Haus7 – HAUS augmin-like complex subunit 7, Mus musculus

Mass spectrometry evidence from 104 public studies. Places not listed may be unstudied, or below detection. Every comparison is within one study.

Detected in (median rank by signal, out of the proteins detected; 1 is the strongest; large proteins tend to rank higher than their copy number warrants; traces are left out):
• lung adenocarcinoma cells — rank 710 of 5500 (1 study)
• ML-1 cells — rank 1200 of 7000 (1 study)
• Hepa 1-6 cells — rank 1600 of 7800 (1 study)
• embryo head — rank 1800 of 7400 (1 study)
• reticulocytes — rank 1300 of 2700 (1 study)
• pluripotent stem cells — rank 2300 of 7000 (1 study)
• Th17 cells — rank 2300 of 6000 (1 study)
• MPC3 cells — rank 1600 of 2500 (1 study)
• γδT17 cells — rank 2600 of 6100 (1 study)
• Th2 cells — rank 2900 of 7200 (1 study)
• somites — rank 3200 of 7500 (1 study)
• E0771 cells — rank 2900 of 6000 (1 study)
• lymph node T cells — rank 3100 of 7000 (1 study)
• embryonic stem cells — rank 2700 of 5300 (16 studies, middle half 2400 to 3200)
• posterior presomitic mesoderm — rank 3300 of 7400 (1 study)
• B cells — rank 3300 of 7100 (2 studies, 2400 to 4100)
• anterior presomitic mesoderm — rank 3400 of 7500 (1 study)
• embryonic fibroblasts — rank 3300 of 6900 (12 studies, middle half 2600 to 4600)
• B16-F10 cells — rank 3500 of 7400 (1 study)
• CLU177 cells — rank 2700 of 4100 (1 study)
• hepatoma cells — rank 4000 of 8600 (1 study)
• RAW264.7 cells — rank 3000 of 4900 (1 study)
• activated splenocytes — rank 3100 of 5000 (1 study)
• LLC cells — rank 3200 of 5500 (1 study)
• spermatocytes — rank 3600 of 7000 (1 study)
• testis — rank 4100 of 8900 (2 studies, 3600 to 4600)
• MH22a cells — rank 3500 of 6300 (1 study)
• B16 cells — rank 3300 of 5600 (1 study)
• Ba/F3 cells — rank 3400 of 5700 (1 study)
• T cells — rank 3700 of 6800 (2 studies, 3300 to 4200)
• CD4+ T cells — rank 3800 of 7100 (2 studies, 3800 to 3900)
• NIH-3T3 cells — rank 3700 of 6800 (2 studies, 3100 to 4400)
• retinal progenitor cells — rank 3100 of 4700 (1 study)
• cytotoxic T cells — rank 3600 of 6000 (3 studies, 3400 to 4400)
• fibroblasts — rank 3300 of 4800 (1 study)
• CD8+ T cells — rank 4000 of 7100 (7 studies, 3200 to 4500)
• bone marrow-derived macrophages — rank 4300 of 7800 (3 studies, 3800 to 4700)
• colon epithelial cells — rank 4200 of 7700 (1 study)
• gastruloids — rank 3400 of 5000 (1 study)
• mIMCD3 cells — rank 3600 of 5400 (1 study)
• blood progenitor cells — rank 4600 of 8300 (1 study)
• hematopoietic progenitor cells — rank 4100 of 6600 (1 study)
• spermatogonia — rank 4400 of 7300 (1 study)
• head — rank 3900 of 5800 (1 study)
• muscle stem cells — rank 4300 of 6900 (1 study)
• embryo — rank 4000 of 5700 (1 study)
• cardiac outflow tract — rank 4100 of 6200 (1 study)
• BV-2 cells — rank 4200 of 6200 (3 studies, 4200 to 4600)
• MutuDC cells — rank 4400 of 6400 (1 study)
• pancreatic cancer cells — rank 4600 of 7100 (1 study)
• activated B cells — rank 4900 of 7800 (2 studies, 4600 to 5100)
• ovary — rank 5100 of 7900 (1 study)
• spleen — rank 5500 of 8600 (2 studies, 5000 to 6000)
• thymus — rank 5300 of 8000 (1 study)
• cortical neurons — rank 5800 of 8600 (1 study)

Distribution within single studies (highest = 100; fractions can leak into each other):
• fractions of neural stem cells: cytosol 100, whole 94, nucleus 49

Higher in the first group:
• CD8+ T cells from wild-type mice; CD3/CD28 stimulation for 48 h vs not stimulated, Foxk1 knockout: 1.7-fold (n=4)
• intestinal epithelial cells isolated from the colon of mice; wild-type Citrobacter rodentium infection vs uninfected: 1.6-fold (n=2)
• mouse kidney medullary (KM) cells; ethanol vs untreated, in wild-type cells: quantified only in WT EtOH (n=3)
• liver of male C57BL/6 mice; CCl4 vs olive oil control: 1.6-fold (n=3)
• right ventricle of mice; Pkp2 conditional knockout vs control: 1.6-fold (n=5)
• sorted male germ cells from mouse testis; round spermatids vs late diplotene spermatocytes: 2.8-fold (n=3)

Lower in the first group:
• B cells purified from lymph nodes of adult C57BL/6 mice; anti-CD40 (40 h) vs naive: 1.7-fold (n=3)
• B cells purified from lymph nodes of adult C57BL/6 mice; anti-CD40 + IL-4 (40 h) vs naive: 1.7-fold (n=3)
• B cells purified from lymph nodes of adult C57BL/6 mice; anti-IgM + IL-4 (40 h) vs naive: 1.6-fold (n=3)
• primary CD4+ T cells from mice transduced with an empty vector; CD3/CD28 activation for 24 h vs non-stimulated, empty vector: 1.5-fold (n=4)
• primary CD4+ T cells from mice transduced with an empty vector; CD3/CD28 activation for 48 h vs non-stimulated, empty vector: 1.6-fold (n=4)
• J774.2 mouse macrophage cells; Mycobacterium tuberculosis infection (MOI 5, 24 h) vs uninfected: 1.6-fold (n=3)
• liver of male C57BL/6 mice; NPLC0393 vs no NPLC0393, both with CCl4: 1.7-fold (n=3)
• mouse embryonic fibroblast (MEF) cells; osmotic stress (sucrose 450 mosm/L, 24 h) vs control medium, both Bpgm knockdown: 2-fold (n=5)
• oocytes isolated from mouse ovaries; postnatal day 10 vs day 5: quantified only in P5 (n=6)
• primary hepatocytes isolated from liver of adult male C57BL/6NTac mice and 2D-cultured vs liver of adult male C57BL/6NTac mice; 24 h 2D culture of primary hepatocytes vs whole liver: 4.7-fold (n=8)
• spleen of C57BL/6J mice; 4 weeks vs 1 week of age: 1.6-fold (n=10)

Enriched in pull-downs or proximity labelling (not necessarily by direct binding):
• streptavidin pull-downs from mouse embryonic stem cells expressing a p300 proximity-labelling fusion; biotin-labelled p300 proximity pull-down vs no-biotin control: quantified only in Plus biotin (n=6)

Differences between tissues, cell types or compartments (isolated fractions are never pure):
• mouse neural stem cells; nucleus vs whole cell input: 1.9-fold lower (n=4)
• mouse neural stem cells; nucleus vs cytosol: 2.1-fold lower (n=4)

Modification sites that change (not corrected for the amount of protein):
• S169 phosphorylation (Q8BKT8): mouse 3T3-L1 adipocytes differentiated in culture; insulin (100 nM, 10 min) vs no insulin, in control cells: 2.2-fold higher (n=6)
• S170 phosphorylation (Q8BKT8): mouse 3T3-L1 adipocytes differentiated in culture; insulin (100 nM, 10 min) vs no insulin, in TNF-treated cells: 4.6-fold higher (n=4)